# Equus caballus Receptor expression-enhancing protein (REEP5)

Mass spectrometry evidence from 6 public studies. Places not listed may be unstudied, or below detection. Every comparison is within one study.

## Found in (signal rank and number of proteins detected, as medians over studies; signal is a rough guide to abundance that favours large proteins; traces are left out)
- right ventricle; #240 of 4600 (1 study)
- left ventricle; #610 of 3600 (2 studies, 190 to 1000)
- right atrium; #730 of 3900 (2 studies, 280 to 1200)
- deep digital flexor tendon; #810 of 3900 (1 study)
- superficial digital flexor tendon; #930 of 4600 (1 study)
- myofibroblasts; #790 of 3200 (1 study)
- common digital extensor tendon; #920 of 3800 (1 study)
- left atrium; #850 of 3100 (3 studies, 250 to 1100)
- articular cartilage; #1300 of 3000 (1 study)